## Proteome of Arabidopsis thaliana plants: pooled wild-type and naa50 knockout material (rows 1–220 of 4637)

Whole Arabidopsis thaliana plants, both wild type and a knockout of NAA50, were profiled by mass spectrometry. NAA50 is an N-terminal acetyltransferase that associates with the NatA complex, which acetylates the N-termini of many newly made proteins; plants lacking NAA50 are severely dwarfed. Proteins from the two genotypes were distinguished by dimethyl labelling and mixed before measurement, so this list describes the combined material rather than either genotype alone.

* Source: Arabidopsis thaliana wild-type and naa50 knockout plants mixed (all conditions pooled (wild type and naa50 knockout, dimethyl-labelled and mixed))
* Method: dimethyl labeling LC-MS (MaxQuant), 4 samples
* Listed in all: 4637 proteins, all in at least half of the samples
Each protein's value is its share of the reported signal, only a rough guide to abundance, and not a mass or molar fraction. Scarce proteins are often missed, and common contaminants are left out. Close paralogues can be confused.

1. rbcL, Ribulose bisphosphate carboxylase large chain [8.4%]
2. PGK1, Phosphoglycerate kinase 1, chloroplastic [1.2%]
3. RBCS-2B/RBCS-3B, Ribulose bisphosphate carboxylase small subunit 2B, chloroplastic [1.2%]
4. atpB, ATP synthase subunit beta, chloroplastic [1.2%]
5. LHCB2.4/LHCB2.1/LHCB2.2, Chlorophyll a-b binding protein 2.4, chloroplastic [1.1%]
6. At1g07930, GTP binding Elongation factor Tu family protein [0.98%]
7. LHCB5, Chlorophyll a-b binding protein CP26, chloroplastic [0.97%]
8. RCA, Ribulose bisphosphate carboxylase/oxygenase activase, chloroplastic [0.91%]
9. GAPC1, Glyceraldehyde-3-phosphate dehydrogenase GAPC1, cytosolic [0.83%]
10. RBCS-1A, Ribulose bisphosphate carboxylase small subunit 1A, chloroplastic [0.78%]
11. TKL-1, Transketolase-1, chloroplastic [0.69%]
12. AT1G15820.1, light harvesting complex photosystem II subunit 6 [0.67%]
13. psaA, Photosystem I P700 chlorophyll a apoprotein A1 [0.62%]
14. psbC, Photosystem II CP43 reaction center protein [0.61%]
15. LHCB4.2, Chlorophyll a-b binding protein CP29.2, chloroplastic [0.59%]
16. MS1, 5-methyltetrahydropteroyltriglutamate--homocysteine methyltransferase 1 [0.58%]
17. GLU1, Ferredoxin-dependent glutamate synthase 1, chloroplastic/mitochondrial [0.57%]
18. HSP70-1, Heat shock 70 kDa protein 1 [0.57%]
19. BCA2, Beta carbonic anhydrase 2, chloroplastic [0.54%]
20. CSP41B, Chloroplast stem-loop binding protein of 41 kDa b, chloroplastic [0.54%]
21. GLO2, Glycolate oxidase 2 [0.52%]
22. atpA, ATP synthase subunit alpha, chloroplastic [0.49%]
23. LHCA3, Photosystem I chlorophyll a/b-binding protein 3-1, chloroplastic [0.48%]
24. TUFA, Elongation factor Tu, chloroplastic [0.47%]
25. PSBS, Photosystem II 22 kDa protein, chloroplastic [0.47%]
26. GAPB, Glyceraldehyde-3-phosphate dehydrogenase GAPB, chloroplastic [0.47%]
27. CLPC1, Chaperone protein ClpC1, chloroplastic [0.46%]
28. FBA2, Fructose-bisphosphate aldolase 2, chloroplastic [0.46%]
29. ATPC1, ATP synthase gamma chain 1, chloroplastic [0.43%]
30. CPN60B1, Chaperonin 60 subunit beta 1, chloroplastic [0.42%]
31. atp1arabC [0.42%]
32. HPR, Glycerate dehydrogenase HPR, peroxisomal [0.41%]
33. SAHH1, Adenosylhomocysteinase 1 [0.4%]
34. SHM1, Serine hydroxymethyltransferase 1, mitochondrial [0.39%]
35. HSP90-2, Heat shock protein 90-2 [0.38%]
36. GAPA1, Glyceraldehyde-3-phosphate dehydrogenase GAPA1, chloroplastic [0.38%]
37. GGAT1, Glutamate--glyoxylate aminotransferase 1 [0.37%]
38. GLDP1, Glycine dehydrogenase (decarboxylating) 1, mitochondrial [0.37%]
39. RPS4B/RPS4A, Small ribosomal subunit protein eS4y [0.36%]
40. psaD1, Photosystem I reaction center subunit II-1, chloroplastic [0.35%]
41. LOS1, Elongation factor 2 [0.35%]
42. At4g32260, PIGMENT DEFECTIVE 334 [0.35%]
43. psbD, Photosystem II D2 protein [0.35%]
44. LHCB4.1, Chlorophyll a-b binding protein CP29.1, chloroplastic [0.34%]
45. AGT1, Serine--glyoxylate aminotransferase [0.34%]
46. TGG1, Myrosinase 1 [0.33%]
47. PMDH2, Malate dehydrogenase 2, peroxisomal [0.33%]
48. psbB, Photosystem II CP47 reaction center protein [0.33%]
49. BGLU23, Beta-glucosidase 23 [0.33%]
50. BCA1, Beta carbonic anhydrase 1, chloroplastic [0.32%]
51. At3g55800, Sedoheptulose-1,7-bisphosphatase, chloroplastic [0.31%]
52. VHA-A, V-type proton ATPase catalytic subunit A [0.31%]
53. ACT2/ACT8, Actin-2 [0.3%]
54. ARP1, Large ribosomal subunit protein uL3z [0.3%]
55. AAC1, ADP,ATP carrier protein 1, mitochondrial [0.29%]
56. At1g32060, Phosphoribulokinase, chloroplastic [0.27%]
57. AT2G34420.1, PHOTOSYSTEM II LIGHT HARVESTING COMPLEX GENE 1.5,photosystem II light harvesting complex gene B1B2 [0.27%]
58. GLN2, Glutamine synthetase, chloroplastic/mitochondrial [0.27%]
59. FTSH5, ATP-dependent zinc metalloprotease FTSH 5, chloroplastic [0.26%]
60. PETs, Polyprotein of EF-Ts, chloroplastic [0.26%]
61. CAT2, Catalase-2 [0.26%]
62. PATL1, Patellin-1 [0.25%]
63. PSBO1, Oxygen-evolving enhancer protein 1-1, chloroplastic [0.24%]
64. RPL1, Large ribosomal subunit protein uL1c [0.23%]
65. petA, Cytochrome f [0.23%]
66. CAT3, Catalase-3 [0.22%]
67. PCAP1, Plasma membrane-associated cation-binding protein 1 [0.22%]
68. ATPD, ATP synthase subunit delta, chloroplastic [0.22%]
69. GDCST, Aminomethyltransferase, mitochondrial [0.22%]
70. AVP1, Pyrophosphate-energized vacuolar membrane proton pump 1 [0.22%]
71. FBA6, Fructose-bisphosphate aldolase 6, cytosolic [0.21%]
72. LFNR1, Ferredoxin--NADP reductase, leaf isozyme 1, chloroplastic [0.21%]
73. AHA1, ATPase 1, plasma membrane-type [0.21%]
74. PSAH1/PSAH2, Photosystem I reaction center subunit VI-1, chloroplastic [0.21%]
75. At1g07660, Histone H4 [0.21%]
76. psaC, Photosystem I iron-sulfur center [0.2%]
77. RPL4A, Large ribosomal subunit protein uL4z [0.2%]
78. FTSH2, ATP-dependent zinc metalloprotease FTSH 2, chloroplastic [0.2%]
79. LOX2, Lipoxygenase 2, chloroplastic [0.2%]
80. At2g10940, At2g10940/F15K19.1 [0.2%]
81. LHCB3, Chlorophyll a-b binding protein 3, chloroplastic [0.2%]
82. CPN60A1, Chaperonin 60 subunit alpha 1, chloroplastic [0.2%]
83. APX1, L-ascorbate peroxidase 1, cytosolic [0.19%]
84. LHCA1, Chlorophyll a-b binding protein 6, chloroplastic [0.19%]
85. At5g08690/At5g08670/At5g08680, ATP synthase subunit beta-2, mitochondrial [0.19%]
86. RPS3B, Small ribosomal subunit protein uS3y [0.19%]
87. GRF5, 14-3-3-like protein GF14 upsilon [0.19%]
88. RBCS-1B, Ribulose bisphosphate carboxylase small subunit 1B, chloroplastic [0.19%]
89. RPS2C, Small ribosomal subunit protein uS5x [0.18%]
90. PGK3, Phosphoglycerate kinase 3, cytosolic [0.18%]
91. RPL15, Large ribosomal subunit protein uL15c [0.18%]
92. GAPA2, Glyceraldehyde-3-phosphate dehydrogenase GAPA2, chloroplastic [0.18%]
93. MDAR1, Monodehydroascorbate reductase 1, peroxisomal [0.18%]
94. TIF4A-2, Eukaryotic initiation factor 4A-2 [0.18%]
95. GLO1, Glycolate oxidase 1 [0.18%]
96. LFNR2, Ferredoxin--NADP reductase, leaf isozyme 2, chloroplastic [0.17%]
97. HSP70-6, Heat shock 70 kDa protein 6, chloroplastic [0.17%]
98. PSAL, Photosystem I reaction center subunit XI, chloroplastic [0.17%]
99. PSBP1, Oxygen-evolving enhancer protein 2-1, chloroplastic [0.16%]
100. petB, Cytochrome b6 [0.16%]
101. GSTF9, Glutathione S-transferase F9 [0.16%]
102. HCF136, Photosystem II stability/assembly factor HCF136, chloroplastic [0.16%]
103. CYP18-4, Peptidyl-prolyl cis-trans isomerase CYP18-4 [0.16%]
104. At1g07790, Histone H2B.1 [0.15%]
105. FLA8, Fasciclin-like arabinogalactan protein 8 [0.15%]
106. ESM1, GDSL esterase/lipase ESM1 [0.15%]
107. CHC2, Clathrin heavy chain 2 [0.15%]
108. LPD1, Dihydrolipoyl dehydrogenase 1, mitochondrial [0.15%]
109. psbA, Photosystem II protein D1 [0.15%]
110. RPL8A, Large ribosomal subunit protein uL2z [0.15%]
111. PSAG, Photosystem I reaction center subunit V, chloroplastic [0.15%]
112. rps5, Small ribosomal subunit protein uS5c [0.15%]
113. CFBP1, Fructose-1,6-bisphosphatase 1, chloroplastic [0.15%]
114. RPL9B, Large ribosomal subunit protein uL6z/uL6y [0.15%]
115. MPT3, Mitochondrial phosphate carrier protein 3, mitochondrial [0.15%]
116. RPL5A, Large ribosomal subunit protein uL18z [0.14%]
117. RPL9, Large ribosomal subunit protein bL9c [0.14%]
118. RPL23AB/RPL23AA, Large ribosomal subunit protein uL23y [0.14%]
119. GSTU19, Glutathione S-transferase U19 [0.14%]
120. BIP1, Heat shock 70 kDa protein BIP1 [0.14%]
121. PREP1, Presequence protease 1, chloroplastic/mitochondrial [0.14%]
122. MDH1, Malate dehydrogenase 1, cytoplasmic [0.14%]
123. ASP5, Aspartate aminotransferase, chloroplastic [0.14%]
124. GASA1, Gibberellin-regulated protein 1 [0.14%]
125. At3g58610, Ketol-acid reductoisomerase, chloroplastic [0.13%]
126. CICDH, Cytosolic isocitrate dehydrogenase [NADP] [0.13%]
127. PATL2, Patellin-2 [0.13%]
128. GSTF8, Glutathione S-transferase F8, chloroplastic [0.13%]
129. HSP90-5, Heat shock protein 90-5, chloroplastic [0.13%]
130. PRXQ, Peroxiredoxin Q, chloroplastic [0.13%]
131. FBA8, Fructose-bisphosphate aldolase 8, cytosolic [0.13%]
132. GSTF2/GSTF3, Glutathione S-transferase F2 [0.13%]
133. ACO3, Aconitate hydratase 3, mitochondrial [0.13%]
134. RPS3AB, Small ribosomal subunit protein eS1y [0.13%]
135. RACK1A, Small ribosomal subunit protein RACK1z [0.13%]
136. CAS, Calcium sensing receptor, chloroplastic [0.13%]
137. BXL1, Beta-D-xylosidase 1 [0.13%]
138. RPS27AC/RPS27AB/RPS27AA, Ubiquitin-ribosomal protein eS31x fusion protein [0.13%]
139. RPL35A, Large ribosomal subunit protein uL29z [0.13%]
140. RPS8A, Small ribosomal subunit protein eS8z [0.13%]
141. HSP90-7, Endoplasmin homolog [0.13%]
142. At1g54780, UPF0603 protein At1g54780, chloroplastic [0.13%]
143. RPL3A, Large ribosomal subunit protein uL3c [0.13%]
144. TGG2, Myrosinase 2 [0.12%]
145. CSP41A, Chloroplast stem-loop binding protein of 41 kDa a, chloroplastic [0.12%]
146. MTV1, Protein MODIFIED TRANSPORT TO THE VACUOLE 1 [0.12%]
147. At1g70730, Probable phosphoglucomutase, cytoplasmic 2 [0.12%]
148. At1g57720, Probable elongation factor 1-gamma 2 [0.12%]
149. RPS14B, Small ribosomal subunit protein uS11y [0.12%]
150. RPL12B, Large ribosomal subunit protein uL11y [0.12%]
151. RPL7AA, Large ribosomal subunit protein eL8z [0.12%]
152. RPL6C, Large ribosomal subunit protein eL6x [0.12%]
153. RPL5, Large ribosomal subunit protein uL5c [0.12%]
154. ENO2, Bifunctional enolase 2/transcriptional activator [0.12%]
155. CPEFG, Elongation factor G, chloroplastic [0.12%]
156. PIP2-1, Aquaporin PIP2-1 [0.12%]
157. RPS6B, Small ribosomal subunit protein eS6y [0.12%]
158. RPS20A, Small ribosomal subunit protein uS10z/uS10x [0.12%]
159. At5g59910/At3g46030, Histone H2B.11 [0.11%]
160. rps2, Small ribosomal subunit protein uS2c [0.11%]
161. THF1, Protein THYLAKOID FORMATION 1, chloroplastic [0.11%]
162. FBA1, Fructose-bisphosphate aldolase 1, chloroplastic [0.11%]
163. CYP20-3, Peptidyl-prolyl cis-trans isomerase CYP20-3, chloroplastic [0.11%]
164. PPC2, Phosphoenolpyruvate carboxylase 2 [0.11%]
165. STR9, Rhodanese-like domain-containing protein 9, chloroplastic [0.11%]
166. At1g78830, EP1-like glycoprotein 2 [0.11%]
167. FDH1, Formate dehydrogenase, chloroplastic/mitochondrial [0.11%]
168. RPL11, Large ribosomal subunit protein uL11c [0.11%]
169. ABCG36, ABC transporter G family member 36 [0.11%]
170. CURT1A, Protein CURVATURE THYLAKOID 1A, chloroplastic [0.11%]
171. CDC48A, Cell division control protein 48 homolog A [0.11%]
172. CPN60, Chaperonin CPN60, mitochondrial [0.11%]
173. RPL10AA, Large ribosomal subunit protein uL1z [0.11%]
174. RPS13B, Small ribosomal subunit protein uS15y [0.11%]
175. PSAN, Photosystem I reaction center subunit N, chloroplastic [0.11%]
176. PSBQ1, Oxygen-evolving enhancer protein 3-1, chloroplastic [0.11%]
177. PTAC16, Protein PLASTID TRANSCRIPTIONALLY ACTIVE 16, chloroplastic [0.11%]
178. RPI3, Probable ribose-5-phosphate isomerase 3, chloroplastic [0.11%]
179. GRF6, 14-3-3-like protein G-BOX factor 14 lambda [0.11%]
180. ADG2, Glucose-1-phosphate adenylyltransferase large subunit 1, chloroplastic [0.11%]
181. petC, Cytochrome b6-f complex iron-sulfur subunit, chloroplastic [0.11%]
182. rps3, Small ribosomal subunit protein uS3c [0.11%]
183. At1g78850, EP1-like glycoprotein 3 [0.11%]
184. TUBA6, Tubulin alpha-6 chain [0.11%]
185. RD21A, Cysteine proteinase RD21A [0.11%]
186. GLP1, Germin-like protein subfamily 3 member 1 [0.11%]
187. AT3G63160.1, outer envelope protein 6 [0.1%]
188. PGMP, Phosphoglucomutase, chloroplastic [0.1%]
189. OASA1, Cysteine synthase 1 [0.1%]
190. RPS16A, Small ribosomal subunit protein uS9z [0.1%]
191. DTC, Mitochondrial dicarboxylate/tricarboxylate transporter DTC [0.1%]
192. PSAF, Photosystem I reaction center subunit III, chloroplastic [0.1%]
193. TIC110, Protein TIC110, chloroplastic [0.1%]
194. LHCA2, Photosystem I chlorophyll a/b-binding protein 2, chloroplastic [0.1%]
195. TPP2, Tripeptidyl-peptidase 2 [0.1%]
196. PME3, Pectinesterase/pectinesterase inhibitor 3 [0.1%]
197. RPL6, Large ribosomal subunit protein uL6c [0.1%]
198. RPL18C, Large ribosomal subunit protein eL18x [0.099%]
199. TL29, Thylakoid lumenal 29 kDa protein, chloroplastic [0.098%]
200. RPS11A, Small ribosomal subunit protein uS17z [0.098%]
201. CP31A, 31 kDa ribonucleoprotein, chloroplastic [0.098%]
202. METK4, S-adenosylmethionine synthase 4 [0.097%]
203. At5g02350, Cysteine/Histidine-rich C1 domain family protein [0.097%]
204. atpF, ATP synthase subunit b, chloroplastic [0.097%]
205. At2g37660, Uncharacterized protein At2g37660, chloroplastic [0.097%]
206. AT5G36790.3 [0.096%]
207. BAS1, 2-Cys peroxiredoxin BAS1, chloroplastic [0.095%]
208. RPS17B/RPS17A, Small ribosomal subunit protein eS17y [0.094%]
209. PER32, Peroxidase 32 [0.094%]
210. PURA, Adenylosuccinate synthetase, chloroplastic [0.094%]
211. VTE3, 2-methyl-6-phytyl-1,4-hydroquinone methyltransferase, chloroplastic [0.093%]
212. RPSaA, Small ribosomal subunit protein uS2z [0.093%]
213. At3g47520, Malate dehydrogenase, chloroplastic [0.092%]
214. LTP5, Non-specific lipid-transfer protein 5 [0.091%]
215. OSCA3.1, Hyperosmolality-gated Ca2+ permeable channel 3.1 [0.091%]
216. FBA5, Fructose-bisphosphate aldolase 5, cytosolic [0.09%]
217. VHA-B1/VHA-B3, V-type proton ATPase subunit B1 [0.09%]
218. psaB, Photosystem I P700 chlorophyll a apoprotein A2 [0.089%]
219. MPA1, Puromycin-sensitive aminopeptidase [0.088%]
220. GLDP2, Glycine dehydrogenase (decarboxylating) 2, mitochondrial [0.088%]

The top of the list is dominated by photosynthesis: Rubisco large and small subunits, Rubisco activase, light-harvesting chlorophyll a/b-binding proteins, photosystem I and II core subunits, chloroplast ATP synthase and Calvin cycle enzymes, as expected for green tissue. Photorespiratory enzymes spread across peroxisomes and mitochondria also rank high, including glycolate oxidase, hydroxypyruvate reductase, glutamate–glyoxylate and serine–glyoxylate aminotransferases, glycine dehydrogenase and serine hydroxymethyltransferase 1. The glucosinolate-hydrolysing myrosinase TGG1 is also among the abundant proteins, in keeping with its known abundance in Arabidopsis leaves.